Title: SH3BGRL3 (SH3 domain-binding glutamic acid-rich-like protein) in Gallus gallus [A0A1L1RWM3]

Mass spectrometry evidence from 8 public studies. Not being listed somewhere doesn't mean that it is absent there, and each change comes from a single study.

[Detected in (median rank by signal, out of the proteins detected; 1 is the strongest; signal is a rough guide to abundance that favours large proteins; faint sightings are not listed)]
• brain; #720 of 6300 (1 study)
• skeletal muscle; #420 of 1000 (1 study)
• chondrogenic micromass culture; #1600 of 5900 (1 study)
• liver; #1200 of 3300 (2 studies, 600 to 1800)
• DT40 cells; #2400 of 5100 (2 studies, 2200 to 2500)
• bursa of Fabricius (Gallus gallus with Reticuloendotheliosis virus); #2500 of 5600 (1 study)

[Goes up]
• chondrogenic micromass cultures from chicken embryonic limb bud chondroprogenitor cells; day 15 vs day 1 of chondrogenic culture: 3.2× (n=3)
• chondrogenic micromass cultures from chicken embryonic limb bud chondroprogenitor cells; day 6 vs day 1 of chondrogenic culture: 1.7× (n=3)

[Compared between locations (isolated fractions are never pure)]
• Gallus gallus embryo cells; migrasomes (collagen) vs cell body: 1.9× lower (n=3)
• Gallus gallus embryo cells; migrasomes (trypsin) vs cell body: 2.3× lower (n=2)